# ANKMY2, Ankyrin repeat and MYND domain containing 2 in Sus scrofa

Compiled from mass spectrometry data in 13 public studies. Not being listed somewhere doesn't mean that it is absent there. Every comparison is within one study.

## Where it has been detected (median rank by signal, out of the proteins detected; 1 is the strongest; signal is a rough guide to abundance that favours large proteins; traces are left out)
caudate nucleus — rank 1800 of 5100 (1 study)
stomach fundus — rank 1300 of 2400 (1 study)
cerebral cortex — rank 2000 of 4600 (1 study)
skeletal muscle — rank 1700 of 3000 (1 study)
pancreatic ductal organoids — rank 2900 of 8300 (1 study)
left atrium — rank 2600 of 5200 (1 study)
duodenum — rank 2200 of 3500 (1 study)
right ventricle — rank 2600 of 5000 (1 study)
granulosa cells — rank 2400 of 4300 (1 study)
lung — rank 2600 of 4600 (1 study)
left ventricle — rank 2700 of 5000 (1 study)
pituitary gland — rank 3100 of 6400 (1 study)
right atrium — rank 2900 of 5200 (1 study)
pancreas — rank 3800 of 6500 (2 studies, 3600 to 4100)
endometrium — rank 3400 of 5100 (1 study)
liver — rank 3800 of 5600 (1 study)

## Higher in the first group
6 months vs 0 months old, large-body Lijiang pigs [longissimus dorsi muscle of large-body Lijiang pigs]: 2-fold (n=3)

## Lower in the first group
Duchenne muscular dystrophy model (DMD exon 52 deletion) vs wild type [skeletal muscle (tibialis cranialis) of 3.5-month-old pigs]: 1.5-fold (n=3)